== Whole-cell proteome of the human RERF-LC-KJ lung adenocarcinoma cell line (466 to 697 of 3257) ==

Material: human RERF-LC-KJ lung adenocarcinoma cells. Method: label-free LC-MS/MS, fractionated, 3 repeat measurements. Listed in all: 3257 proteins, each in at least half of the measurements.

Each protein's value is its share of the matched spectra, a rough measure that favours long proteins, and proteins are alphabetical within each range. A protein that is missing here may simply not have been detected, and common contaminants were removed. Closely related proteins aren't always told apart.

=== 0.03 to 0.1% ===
ABCE1 [P61221]; ACAT1 [P24752]; ACAT2 [Q9BWD1]; ACOT7 [O00154]; ACP1 [P24666]; AGR3 [Q8TD06]; AKR1A1 [P14550]; ANP32A [P39687]; AP1B1 [Q10567]; AP2A1 [O95782]; AP3B1 [O00203]; APEH [P13798]; APEX1 [P27695]; APRT [P07741]; ASNS [P08243]; ATAD3A [Q9NVI7]; ATP5F1C [P36542].
ATXN2 [Q99700]; AZGP1 [P25311]; BUB3 [O43684]; BZW1 [Q7L1Q6]; CAPG [P40121]; CAPN2 [P17655]; CAPZA1 [P52907]; CARS1 [P49589]; CBX1 [P83916]; CBX3 [Q13185]; CCDC6 [Q16204]; CHMP2A [O43633]; CLIC3 [O95833]; COPS4 [Q9BT78]; COPZ1 [P61923]; CPD [O75976]; CPNE3 [O75131].
CRKL [P46109]; CTPS1 [P17812]; CYB5R1 [Q9UHQ9]; CYB5R3 [P00387]; CYFIP1 [Q7L576]; DAD1 [P61803]; DARS1 [P14868]; DDOST [P39656]; DDX21 [Q9NR30]; DDX46 [Q7L014]; DHX29 [Q7Z478]; DSG2 [Q14126]; DUT [P33316]; DYNC1I2 [Q13409]; ECI1 [P42126]; EGFR [P00533]; EIF2S3 [P41091].
EIF3E [P60228]; EIF3G [O75821]; EIF3H [O15372]; EIF3I [Q13347]; EIF3J [O75822]; EIF4B [P23588]; EIF4H [Q15056]; EIF6 [P56537]; EML2 [O95834]; ERGIC1 [Q969X5]; ESYT1 [Q9BSJ8]; ESYT2 [A0FGR8]; FABP5 [Q01469]; FARSB [Q9NSD9]; FBL [P22087]; FKBP15 [Q5T1M5]; FKBP3 [Q00688].
GFUS [Q13630]; GLUD1 [P00367]; GLUL [P15104]; GNAS [P63092]; GNB2 [P62879]; GOT1 [P17174]; GOT2 [P00505]; GPD2 [P43304]; GPRC5A [Q8NFJ5]; GSPT1 [P15170]; GSTO1 [P78417]; HNRNPAB [Q99729]; HNRNPDL [O14979]; HNRNPUL2 [Q1KMD3]; HSD17B10 [Q99714]; HSD17B12 [Q53GQ0]; HSD17B4 [P51659].
HSPB1 [P04792]; HSPH1 [Q92598]; HTATIP2 [Q9BUP3]; IDH2 [P48735]; IGF2BP3 [O00425]; ILF2 [Q12905]; IPO9 [Q96P70]; ITPR3 [Q14573]; LASP1 [Q14847]; LETM1 [O95202]; LMAN1 [P49257]; LMAN2 [Q12907]; LRBA [P50851]; MACROH2A1 [O75367]; MAP7 [Q14244]; MAPRE1 [Q15691]; MESD [Q14696].
MGST1 [P10620]; MIA3 [Q5JRA6]; MIF [P14174]; MSH6 [P52701]; MT-CO2 [P00403]; MYBBP1A [Q9BQG0]; MYDGF [Q969H8]; MYH10 [P35580]; MYO5C [Q9NQX4]; NAA15 [Q9BXJ9]; NACA [E9PAV3]; NAGK [Q9UJ70]; NAP1L4 [Q99733]; NAPA [P54920]; NDUFS1 [P28331]; NOP2 [P46087]; NRDC [O43847].
NT5C2 [P49902]; OLA1 [Q9NTK5]; OXCT1 [P55809]; PAICS [P22234]; PARP1 [P09874]; PDCD6 [O75340]; PDS5A [Q29RF7]; PFAS [O15067]; PGM1 [P36871]; PLCB3 [Q01970]; PLXNB2 [O15031]; PMM2 [O15305]; PMVK [Q15126]; PNN [Q9H307]; POR [P16435]; PPP1R12A [O14974]; PPP6R3 [Q5H9R7].
PRDX2 [P32119]; PSMA2 [P25787]; PSMA4 [P25789]; PSMA6 [P60900]; PSMB4 [P28070]; PSMC2 [P35998]; PSMC6 [P62333]; PSMD13 [Q9UNM6]; PSME3 [P61289]; PTBP1 [P26599]; PTGES [O14684]; PTGES3 [Q15185]; PTMA [P06454]; RAB11FIP1 [Q6WKZ4]; RAB25 [P57735]; RAB3D [O95716]; RAB5C [P51148].
RALY [Q9UKM9]; RBM14 [Q96PK6]; RBMX [P38159]; REEP5 [Q00765]; RHOA [P61586]; RNPEP [Q9H4A4]; RPL13A [P40429]; RPL14 [P50914]; RPL17 [P18621]; RPL18 [Q07020]; RPL23 [P62829]; RPL23A [P62750]; RPL24 [P83731]; RPL28 [P46779]; RPL31 [P62899]; RPL35A [P18077]; RPL5 [P46777].
RPL7 [P18124]; RPL8 [P62917]; RPS15A [P62244]; RPS19 [P39019]; RPS25 [P62851]; RPS6 [P62753]; RPS8 [P62241]; RTN3 [O95197]; RUVBL2 [Q9Y230]; S100A11 [P31949]; S100A16 [Q96FQ6]; SAR1A [Q9NR31]; SDHA [P31040]; SEC23A [Q15436]; SEC23B [Q15437]; SEC23IP [Q9Y6Y8]; SEC24C [P53992].
SELENBP1 [Q13228]; SERPINB1 [P30740]; SERPINB6 [P35237]; SET [Q01105]; SFN [P31947]; SLC16A3 [O15427]; SMC3 [Q9UQE7]; SMC4 [Q9NTJ3]; SNAP29 [O95721]; SNRPA [P09012]; SON [P18583]; SPTBN2 [O15020]; SQOR [Q9Y6N5]; SRI [P30626]; SRPRB [Q9Y5M8]; SSR1 [P43307]; SSR4 [P51571].
SUPT5H [O00267]; SURF4 [O15260]; TAF15 [Q92804]; TGOLN2 [O43493]; TJP1 [Q07157]; TMOD3 [Q9NYL9]; TMPO [P42166]; TOMM22 [Q9NS69]; TOMM70 [O94826]; TOP2A [P11388]; TUBB4B [P68371]; TXN [P10599]; TXNDC5 [Q8NBS9]; UAP1 [Q16222]; UBA2 [Q9UBT2]; UBA6 [A0AVT1]; UBE2M [P61081].
UFL1 [O94874]; UNC45A [Q9H3U1]; USP7 [Q93009]; UTRN [P46939]; VAPA [Q9P0L0]; VAPB [O95292]; WASHC2A [Q641Q2]; WDR1 [O75083]; YARS1 [P54577]; YWHAH [Q04917]; ZNF185 [O15231].